Putative enoyl reductase C646.07c (SPBC646.07c), Schizosaccharomyces pombe

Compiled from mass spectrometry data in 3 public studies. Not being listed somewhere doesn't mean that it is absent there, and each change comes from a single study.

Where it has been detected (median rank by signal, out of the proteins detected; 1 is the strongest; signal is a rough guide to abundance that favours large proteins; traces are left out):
cultured cells | no. 560 of 3000 (2 studies, 530 to 590)

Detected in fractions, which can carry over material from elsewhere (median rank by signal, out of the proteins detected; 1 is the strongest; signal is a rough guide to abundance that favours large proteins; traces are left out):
cultured cells, culture medium | no. 570 of 2800 (1 study)

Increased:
fission yeast p41-nmt1:slp1 cells grown in EMM; thiamine (5 h, slp1 repression) vs 0 h: 1.6-fold (n=4)
fission yeast p41-nmt1:slp1 cells grown in EMM; thiamine (6 h, slp1 repression) vs 0 h: 1.8-fold (n=4)

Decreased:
culture medium of Schizosaccharomyces pombe cells grown in defined synthetic medium for 12 h; phosphate starvation for 12 h vs phosphate-replete medium: 1.7-fold (n=3)